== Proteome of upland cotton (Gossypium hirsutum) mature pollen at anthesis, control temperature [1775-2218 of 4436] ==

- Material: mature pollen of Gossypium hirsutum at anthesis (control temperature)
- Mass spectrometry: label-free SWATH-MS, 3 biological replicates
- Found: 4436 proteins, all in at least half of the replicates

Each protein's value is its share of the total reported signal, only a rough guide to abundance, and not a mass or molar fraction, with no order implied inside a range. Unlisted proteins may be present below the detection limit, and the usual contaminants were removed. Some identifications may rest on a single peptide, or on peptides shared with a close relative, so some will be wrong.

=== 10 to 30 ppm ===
A0A1U8HPR0; A0A1U8HVP5; A0A1U8I1Q4; A0A1U8I5R1; A0A1U8IAI8; A0A1U8IUB5; A0A1U8IZT3; A0A1U8J3S6; A0A1U8JB23; A0A1U8JDF8; A0A1U8JET2; A0A1U8JFN8; A0A1U8JMS0; A0A1U8JR31; A0A1U8JT42; A0A1U8JUA1; A0A1U8K5U9; A0A1U8KD24; A0A1U8KWP8; A0A1U8L7J3; A0A1U8L9J4; A0A1U8LGK2; A0A1U8LIZ9; A0A1U8LS48; A0A1U8LWE1; A0A1U8M1Q9; A0A1U8MFD7; A0A1U8MZC1; A0A1U8MZI6; A0A1U8N052.
A0A1U8N438; A0A1U8N461; A0A1U8N6U4; A0A1U8N9X9; A0A1U8NFI0; A0A1U8NK33; A0A1U8NMS3; A0A1U8P2Q1; A0A1U8P622; A0A1U8P7W8; A0A1U8PA79; A0A1U8PAX2; A0A1U8PHU5; A0A1U8PJ06; A0A1U8PMK3; A0A1U8PNH1; A0A1U8PS10; A0A1U8PSM6; A0A1U8Q015; A0A2L0P0Q0; A0A385CI31; CAD1 (Cinnamyl alcohol dehydrogenase); CBL3 (Calcineurin B-like protein); CFL1 (1,3-beta-glucan synthase); EPSPS (3-phosphoshikimate 1-carboxyvinyltransferase); FLA13 (Fasciclin-like arabinogalactan protein 13); FLA17 (Fasciclin-like arabinogalactan protein 17); FSltp1 (Non-specific lipid-transfer protein); G1JRK6 (Sucrose synthase); GalT1 (Hexosyltransferase).
GSK1 (SKP1-like protein); KCS7 (3-ketoacyl-CoA synthase); LOC107886009 (Mitochondrial import inner membrane translocase subunit); LOC107886038 (Mitochondrial import inner membrane translocase subunit); LOC107886252 (Glutamate dehydrogenase); LOC107886828 (Alanine--tRNA ligase); LOC107887969 (Protein AGENET DOMAIN (AGD)-CONTAINING P1); LOC107888387 (Transmembrane 9 superfamily member); LOC107888562 (Probable ubiquitin conjugation factor E4); LOC107888996 (Protein GID8 homolog isoform X1); LOC107889031 (Proteasome subunit alpha type); LOC107889072 (Asparagine synthetase [glutamine-hydrolyzing]); LOC107889126 (Heat shock 70 kDa protein 15); LOC107889268 (Protein groES); LOC107889515 (Protein QUIRKY-like); LOC107889708 (Arginine biosynthesis bifunctional protein ArgJ, chloroplastic); LOC107890510 (Protein transport protein SEC23); LOC107890531 (2,3-dimethylmalate lyase isoform X1); LOC107890543 (fructokinase); LOC107890556 (Uncharacterized protein LOC107890556); LOC107890888 (1-deoxy-D-xylulose-5-phosphate reductoisomerase); LOC107891328 (Carbonic anhydrase); LOC107891594 (Uncharacterized protein); LOC107891639 (AP-2 complex subunit alpha); LOC107891787 (Epoxide hydrolase A); LOC107891876 (Uncharacterized protein LOC107891876); LOC107891898 (Electron transfer flavoprotein subunit beta); LOC107891943 (Enhancer of mRNA-decapping protein 4); LOC107892025 (Cytochrome P450 CYP736A12); LOC107892044 (ATP-dependent Clp protease ATP-binding subunit CLPT1, chloroplastic-like).
LOC107892133 (glucuronokinase); LOC107892744 (Serine/threonine protein phosphatase 2A regulatory subunit B''beta); LOC107893281 (Acyl-CoA-binding domain-containing protein 4); LOC107893375 (Sucrose synthase); LOC107894190 (ditrans,polycis-polyprenyl diphosphate synthase [(2E,6E)-farnesyldiphosphate specific]); LOC107894289 (Polyadenylate-binding protein); LOC107894742 (Uncharacterized protein LOC107894742); LOC107894762 (ER membrane protein complex subunit 2); LOC107894797 (Probable aldo-keto reductase 1); LOC107894822 (LOW QUALITY PROTEIN: probable aldo-keto reductase 1); LOC107895001 (Translation initiation factor eIF2B subunit epsilon); LOC107895128 (Sulfurtransferase); LOC107895161 (Protein DNA-DAMAGE INDUCIBLE 1); LOC107895267 (Probable bifunctional methylthioribulose-1-phosphate dehydratase/enolase-phosphatase E1 isoform X1); LOC107895284 (Uridine 5'-monophosphate synthase); LOC107896233 (Ras-related protein RABD2a-like); LOC107896384 (Aspartyl protease AED3); LOC107896456 (Dynamin-related protein 12A isoform X1); LOC107896899 (Shikimate O-hydroxycinnamoyltransferase); LOC107897060 (Bis(5'-adenosyl)-triphosphatase); LOC107897120 (Carboxypeptidase); LOC107897202 (Pyridoxal 5'-phosphate synthase-like subunit PDX1.2); LOC107897353 (Malic enzyme); LOC107897491 (DNA-directed RNA polymerase subunit beta); LOC107897716 (Red chlorophyll catabolite reductase, chloroplastic isoform X1); LOC107897828 (Heat shock cognate 70 kDa protein 2); LOC107897848 (60S ribosomal protein L13); LOC107897851 (Methionine aminopeptidase 2); LOC107898014 (Glutamyl-tRNA(Gln) amidotransferase subunit A isoform X3); LOC107898584 (Triosephosphate isomerase, chloroplastic).
LOC107898806 (Cell division cycle protein 48 homolog); LOC107899410 (Phosphatidylglycerol/phosphatidylinositol transfer protein DDB_G0282179); LOC107899510 (Polyadenylate-binding protein); LOC107899636 (29 kDa ribonucleoprotein A, chloroplastic-like); LOC107899701 (Rubisco LSMT substrate-binding domain-containing protein); LOC107900564 (LOW QUALITY PROTEIN: very-long-chain aldehyde decarbonylase CER1); LOC107900728 (Protein LIM1); LOC107901137 (60S ribosomal protein L28-2-like); LOC107901251 (ToMV susceptible protein tm-1(GCR26)); LOC107901343 (ATPase family AAA domain-containing protein 3C); LOC107901491 (Protein STRICTOSIDINE SYNTHASE-LIKE 3); LOC107901654 (Protein RRC1-like isoform X1); LOC107902325 (60S ribosomal protein L13a-4); LOC107903109 (Cell wall / vacuolar inhibitor of fructosidase 1); LOC107903170 (Uncharacterized protein); LOC107903433 (C2 domain-containing protein); LOC107903729 (21 kDa protein); LOC107903864 (Glycine-rich protein); LOC107904104 (60S ribosomal protein L35-like); LOC107904186 (NifU-like protein 4, mitochondrial); LOC107904379 (DnaJ protein homolog); LOC107904386 (ABC transporter I family member 6, chloroplastic); LOC107904427 (Annexin D4); LOC107904429 (Annexin); LOC107904538 (Transmembrane protein 120 homolog isoform X2); LOC107904591 (Aldehyde oxidase GLOX); LOC107904764 (Uncharacterized protein At2g38710); LOC107905017 (Delta-aminolevulinic acid dehydratase); LOC107905303 (Phenylalanine ammonia-lyase); LOC107905507 (Tubulin beta chain).
LOC107905565 (Sterol carrier protein 2); LOC107905649 (Neutral ceramidase); LOC107905747 (UPF0047 protein YjbQ); LOC107905806 (Uncharacterized protein At4g28440); LOC107906123 (60S ribosomal protein L28-1); LOC107906174 (E3 UFM1-protein ligase 1 homolog isoform X1); LOC107906261 (RuBisCO large subunit-binding protein subunit alpha); LOC107906349 (Calcium-transporting ATPase); LOC107906350 (O-fucosyltransferase family protein); LOC107906513 (Pyridoxal 5'-phosphate synthase-like subunit PDX1.2); LOC107906537 (Osmotin-like protein); LOC107906722 (Outer envelope protein 80, chloroplastic); LOC107906743 (Proteasome subunit alpha type); LOC107907130 (Glycylpeptide N-tetradecanoyltransferase); LOC107907527 (3-methyl-2-oxobutanoate dehydrogenase (2-methylpropanoyl-transferring)); LOC107907528 (Transcription factor Pur-alpha 1); LOC107908197 (GDSL esterase/lipase At5g22810); LOC107908477 (Glutathione reductase); LOC107908518 (Major allergen Pru ar 1); LOC107908844 (Mitotic checkpoint protein BUB3.2 isoform X1); LOC107908892 (CBS domain-containing protein CBSX2, chloroplastic); LOC107908922 (Coiled-coil-helix-coiled-coil-helix domain-containing protein 10, mitochondrial); LOC107909031 (Porphobilinogen deaminase, chloroplastic); LOC107909304 (Protein STABILIZED1); LOC107910228 (Protein CYPRO4); LOC107910311 (Cytochrome b5); LOC107910478 (MA3 DOMAIN-CONTAINING TRANSLATION REGULATORY FACTOR 2 isoform X1); LOC107910542 (Peptidyl-prolyl cis-trans isomerase); LOC107910667 (C-factor); LOC107910679 (Prostaglandin E synthase 2).
LOC107911648 (60S ribosomal protein L30); LOC107911814 (Vesicle transport v-SNARE 13 isoform X1); LOC107911949 (Peroxisomal membrane protein 11C); LOC107911992 (Methylesterase 10); LOC107913019 (Probable serine protease EDA2); LOC107913086 (Gamma carbonic anhydrase 1, mitochondrial); LOC107913361 (COMPASS-like H3K4 histone methylase component WDR5A); LOC107913502 (aspartate-semialdehyde dehydrogenase); LOC107913585 (Photosystem I reaction center subunit N, chloroplastic); LOC107913586 (26S proteasome regulatory subunit 4 homolog B); LOC107913678 (Uncharacterized protein isoform X2); LOC107913777 (Urease accessory protein G); LOC107913820 (Epoxide hydrolase A); LOC107913821 (Ubiquitin receptor RAD23); LOC107914012 (Mitochondrial phosphate carrier protein 3, mitochondrial); LOC107914162 (Transducin/WD40 repeat-like superfamily protein); LOC107914362 (GLABRA2 expression modulator); LOC107914586 (Geranylgeranyl pyrophosphate synthase, chloroplastic isoform X1); LOC107914625 (Membrane-associated 30 kDa protein, chloroplastic isoform X2); LOC107914790 (phenylalanine--tRNA ligase); LOC107915439 (coproporphyrinogen oxidase); LOC107915794 (Glycine-rich RNA-binding protein RZ1C); LOC107916021 (Major pollen allergen Bet v 1-E); LOC107916181 (Peroxisomal fatty acid beta-oxidation multifunctional protein MFP2); LOC107916305 (Peroxidase); LOC107916575 (Stomatin-like protein 2, mitochondrial); LOC107916671 (Germin-like protein); LOC107916823 (Protein decapping 5); LOC107917577 (Calcium uptake protein, mitochondrial); LOC107917780 (Probable voltage-gated potassium channel subunit beta).
LOC107917821 (Fimbrin-1 isoform X1); LOC107918776 (Phosphoglycerate mutase family protein); LOC107919019 (3-deoxy-8-phosphooctulonate synthase); LOC107919820 (Dihydrolipoamide acetyltransferase component of pyruvate dehydrogenase complex); LOC107919928 (Heat shock cognate protein 80); LOC107920152 (TOM1-like protein 1); LOC107920178 (Aspartic proteinase A1); LOC107920217 (Single-stranded DNA-binding protein WHY1, chloroplastic isoform X3); LOC107920233 (Glycine-rich RNA-binding protein RZ1A); LOC107920340 (Sulfurtransferase); LOC107920705 (Protein ASPARTIC PROTEASE IN GUARD CELL 1); LOC107920710 (aspartate-semialdehyde dehydrogenase); LOC107920890 (40S ribosomal protein S13); LOC107921018 (Mitochondrial import inner membrane translocase subunit TIM50); LOC107922041 (non-specific serine/threonine protein kinase); LOC107922262 (Dynamin-related protein 1C); LOC107922298 (Syntaxin-51); LOC107922384 (Sphingosine-1-phosphate lyase); LOC107922441 (Proteasome subunit beta); LOC107922460 (Localized to the inner membrane of the chloroplast-like); LOC107922575 (REF/SRPP-like protein At1g67360); LOC107922621 (Protein TIC 22, chloroplastic); LOC107922797 (60S ribosomal protein L6); LOC107923058 (Flavonol synthase/flavanone 3-hydroxylase); LOC107923703 (CRIB domain-containing protein RIC7); LOC107923871 (Probable polygalacturonase); LOC107923977 (Plant/T7A14-6 protein); LOC107924208 (Glycosyltransferase); LOC107924242 (Uncharacterized protein At1g03900 isoform X2); LOC107924369 (Uridine kinase C227.14 isoform X4).
LOC107924422 (Glucose-1-phosphate adenylyltransferase); LOC107924547 (DeSI-like protein At4g17486); LOC107924631 (60S ribosomal protein L9); LOC107924821 (Carboxypeptidase); LOC107924924 (GDSL esterase/lipase At5g45920); LOC107925085 (Vacuolar protein sorting-associated protein 54, chloroplastic); LOC107925362 (Ribonuclease P protein subunit p25-like protein isoform X3); LOC107925452 (Ubiquitin domain-containing protein DSK2a); LOC107926193 (ABC transporter G family member 26 isoform X1); LOC107926313 (Heat shock 70 kDa protein 16); LOC107926331 (Activator of Hsp90 ATPase AHSA1-like N-terminal domain-containing protein); LOC107926360 (Peptide-methionine (R)-S-oxide reductase); LOC107926532 (Glucose-6-phosphate 1-dehydrogenase); LOC107926703 (ribulose-phosphate 3-epimerase); LOC107926815 (Flowering locus K homology domain isoform X1); LOC107926855 (Heat shock factor-binding protein); LOC107927224 (Large ribosomal subunit protein eL22); LOC107927254 (RNA helicase); LOC107927299 (ATP citrate synthase); LOC107927517 (60S ribosomal protein L5 isoform X2); LOC107927521 (Peptidyl-prolyl cis-trans isomerase); LOC107927605 (Uricase); LOC107928000 (Glycine-rich RNA-binding protein GRP2A); LOC107928356 (Eukaryotic translation initiation factor 2D isoform X1); LOC107928388 (Defective in cullin neddylation protein); LOC107928430 (Sm-like protein LSM36B); LOC107928600 (Proteasome subunit beta); LOC107928911 (Vacuolar sorting protein 18); LOC107929297 (Glyoxylate/hydroxypyruvate reductase HPR3); LOC107929855 (Glutamyl-tRNA(Gln) amidotransferase subunit C, chloroplastic/mitochondrial).
LOC107929916 (Brefeldin A-inhibited guanine nucleotide-exchange protein 5 isoform X2); LOC107930062 (Anthocyanidin synthase); LOC107930299 (Tropinone reductase-like 3); LOC107930395 (MO25-like protein At5g47540); LOC107930408 (Cell wall integrity protein scw1); LOC107930929 (Stress-related protein-like); LOC107930951 (40S ribosomal protein S13); LOC107931074 (Vesicle transport protein); LOC107931157 (Probable calcium-binding protein CML21); LOC107931242 (FAD synthase); LOC107931472 (26S proteasome non-ATPase regulatory subunit 6 homolog); LOC107931504 (Dihydrolipoamide acetyltransferase component of pyruvate dehydrogenase complex); LOC107931603 (Pentatricopeptide repeat-containing protein At1g10270); LOC107931906 (SEC1 family transport protein SLY1); LOC107931910 (Ubiquitin domain-containing protein DSK2a isoform X1); LOC107932262 (Germin-like protein); LOC107932285 (WD repeat-containing protein VIP3); LOC107932387 (Dihydrolipoamide acetyltransferase component of pyruvate dehydrogenase complex); LOC107933011 (3-hydroxyisobutyryl-CoA hydrolase); LOC107933394 (Non-specific lipid transfer protein GPI-anchored 1); LOC107933593 (Cinnamoyl-CoA reductase-like SNL6); LOC107933744 (DNA-binding protein S1FA); LOC107933969 (Ribosomal protein); LOC107934234 (14-3-3-like protein A); LOC107934288 (Eukaryotic translation initiation factor 3 subunit D); LOC107934416 (Actin-like); LOC107934553 (Ras-related protein RABF1); LOC107935075 (Protein TIC110, chloroplastic); LOC107935207 (Inositol-tetrakisphosphate 1-kinase); LOC107935883 (Prefoldin subunit 6).
LOC107935907 (GBF-interacting protein 1-like); LOC107936067 (Ran-binding protein 1 homolog a); LOC107936763 (Cell division cycle 5-like protein); LOC107936950 (V-type proton ATPase subunit a); LOC107937272 (Chloroplastic import inner membrane translocase subunit HP30-2); LOC107937766 (Protein BOLA4, chloroplastic/mitochondrial); LOC107937814 (Benzyl alcohol O-benzoyltransferase); LOC107938221 (Anthocyanidin reductase 2); LOC107938269 (SEC12-like protein 2); LOC107938502 (DNA damage-binding protein 1a); LOC107938692 (AUGMIN subunit 7); LOC107938717 (UDP-glycosyltransferase 92A1 isoform X1); LOC107938720 (Glycoprotease 2); LOC107938878 (serine--tRNA ligase); LOC107939005 (Protein disulfide-isomerase); LOC107939302 (anthranilate phosphoribosyltransferase); LOC107940215 (Tryptophan synthase alpha chain isoform X2); LOC107940259 (ATPase family AAA domain-containing protein 3-B); LOC107940523 (Nuclear pore protein); LOC107940825 (Monosaccharide-sensing protein 2); LOC107940966 (Aspartate aminotransferase-like); LOC107941030 (DUF7894 domain-containing protein); LOC107941834 (NEDD8-activating enzyme E1 catalytic subunit); LOC107941895 (Cathepsin B-like protease 3 isoform X2); LOC107941931 (Beta-glucosidase BoGH3B isoform X1); LOC107942262 (Protein RCC2 isoform X1); LOC107942491 (16 kDa phloem protein 1); LOC107942796 (Biotin carboxylase); LOC107942897 (Glycine-rich RNA-binding protein); LOC107942989 (2-nitropropane dioxygenase).
LOC107943054 (Dynamin-related protein 1E); LOC107943271 (40S ribosomal protein S17); LOC107943452 (Chloroplast envelope quinone oxidoreductase homolog); LOC107943908 (60S ribosomal protein L13a-4); LOC107943984 (acid phosphatase); LOC107944032 (Villin-3); LOC107944317 (Nuclear transcription factor Y subunit C-1); LOC107945027 (diaminopimelate decarboxylase); LOC107945455 (ABC transporter D family member 1); LOC107945518 (Probable acyl-activating enzyme 18, peroxisomal isoform X1); LOC107945734 (Peroxisomal and mitochondrial division factor 2-like); LOC107945801 (Cold shock domain-containing protein 3); LOC107945922 (Germin-like protein); LOC107945975 (Uncharacterized protein); LOC107945993 (Vacuolar protein sorting-associated protein 51 homolog); LOC107946478 (2-alkenal reductase (NADP(+)-dependent) isoform X2); LOC107946550 (Nuclear transport factor 2 isoform X3); LOC107946697 (Light-harvesting complex-like protein 3 isotype 2, chloroplastic); LOC107947021 (Glutathione peroxidase); LOC107947132 (glycerate dehydrogenase); LOC107947149 (SKP1-like protein); LOC107947318 (Probable polygalacturonase); LOC107947320 (DnaJ homolog subfamily C member 17); LOC107948140 (Protein HLB1 isoform X1); LOC107948329 (phosphoribosylformylglycinamidine synthase); LOC107948477 (Activator of 90 kDa heat shock protein ATPase homolog); LOC107948549 (Alpha-mannosidase); LOC107948560 (thioredoxin-dependent peroxiredoxin); LOC107948585 (GDSL esterase/lipase CPRD49); LOC107948609 (ribose-phosphate diphosphokinase).
LOC107948614 (Uncharacterized protein LOC107948614); LOC107948738 (28 kDa heat- and acid-stable phosphoprotein); LOC107948994 (Protein THYLAKOID FORMATION1, chloroplastic); LOC107949020 (monodehydroascorbate reductase (NADH)); LOC107949083 (Translocon-associated protein subunit alpha); LOC107949178 (KH domain-containing protein At4g18375-like); LOC107949751 (phosphopyruvate hydratase); LOC107949794 (Uncharacterized protein At2g39795, mitochondrial); LOC107950233 (Universal stress protein PHOS32); LOC107950385 (Apoptotic chromatin condensation inducer in the nucleus); LOC107950546 (THO complex subunit 7A); LOC107950584 (Protein BOLA2-like); LOC107951356 (Late embryogenesis abundant protein LEA-2 subgroup domain-containing protein); LOC107951474 (Thioredoxin H1); LOC107951551 (5'-nucleotidase domain-containing protein 4 isoform X2); LOC107951588 (Craniofacial development protein 1); LOC107951622 (Exocyst complex component SEC5); LOC107953320 (Guanine nucleotide-binding protein subunit beta-like protein); LOC107953595 (Calnexin homolog); LOC107953645 (Single-stranded DNA-binding protein); LOC107953648 (Uncharacterized protein LOC107913167); LOC107953821 (Pyrroline-5-carboxylate reductase); LOC107953907 (Myosin-11); LOC107953939 (Protein DJ-1 homolog D); LOC107953969 (Glutathione S-transferase DHAR3, chloroplastic); LOC107954073 (THO complex subunit 4A); LOC107954103 (Protein TOC75-3, chloroplastic); LOC107954251 (Arogenate dehydratase); LOC107954318 (Rhodanese-like/PpiC domain-containing protein 12, chloroplastic isoform X3); LOC107954384 (Uncharacterized protein isoform X1).
LOC107954487 (Aspartyl protease family protein 2); LOC107954708 (Lipase); LOC107954720 (glucan endo-1,3-beta-D-glucosidase); LOC107954789 (14-3-3 protein 4); LOC107955358 (Heat shock 70 kDa protein 17); LOC107955363 (Glucose-1-phosphate adenylyltransferase); LOC107955387 (Cytochrome b561 and DOMON domain-containing protein); LOC107955827 (Exportin-2); LOC107957225 (Protein YIF1B); LOC107957248 (RNA helicase); LOC107957249 (Remorin); LOC107957263 (Methyltransferase); LOC107957296 (Cytochrome P450 704C1 isoform X2); LOC107957314 (NLR family CARD domain-containing protein 3 isoform X1); LOC107957379 (Probable acetyltransferase NATA1-like); LOC107957456 (60S ribosomal protein L10); LOC107957509 (Uncharacterized oxidoreductase At4g09670); LOC107957560 (Pathogenesis-related thaumatin-like protein 3.5); LOC107957639 (Rieske domain-containing protein); LOC107957810 (Glucose-6-phosphate isomerase); LOC107957964 (LOW QUALITY PROTEIN: 60S ribosomal protein L4); LOC107958110 (protein-serine/threonine phosphatase); LOC107958171 (3-oxo-Delta(4,5)-steroid 5-beta-reductase); LOC107958209 (Prostaglandin E synthase 2); LOC107958222 (Ferredoxin--NADP reductase, chloroplastic); LOC107958296 (Plant UBX domain-containing protein 4); LOC107958352 (Developmentally-regulated G-protein 2); LOC107958543 (Ran-binding protein 1 homolog a); LOC107958648 (Structural maintenance of chromosomes protein); LOC107958684 (Eukaryotic translation initiation factor isoform X1).
LOC107958732 (Vacuolar protein sorting-associated protein 32 homolog 2-like); LOC107958883 (Uncharacterized protein isoform X1); LOC107959211 (RuvB-like helicase); LOC107959519 (Uncharacterized protein); LOC107959531 (Small ribosomal subunit protein cS22); LOC107959722 (ribose-phosphate diphosphokinase); LOC107959892 (Spliceosome-associated protein 130 A); LOC107959985 (Fructose-bisphosphate aldolase); LOC107960024 (UDP-glucose iridoid glucosyltransferase); LOC107960758 (Protein STRUBBELIG-RECEPTOR FAMILY 5); LOC107961561 (60S ribosomal protein L5 isoform X2); LOC107961821 (pyruvate dehydrogenase (acetyl-transferring)); LOC107961968 (Probable dolichyl-diphosphooligosaccharide--protein glycosyltransferase subunit 3B); LOC107962028 (peptidylprolyl isomerase); LOC107962221 (Chalcone-flavonone isomerase family protein); LOC107962505 (glutathione-specific gamma-glutamylcyclotransferase); LOC107963679 (Hydroxymethylglutaryl-CoA synthase); LOC107963736 (Phosphoglycolate phosphatase); LOC121209837 (E2 ubiquitin-conjugating enzyme); psbE (Cytochrome b559 subunit alpha); Q6S9W9 (aminobutyraldehyde dehydrogenase); RHM3 (UDP-glucose 4,6-dehydratase); TCTP1 (Translationally controlled tumor protein); VATE (V-type proton ATPase subunit E).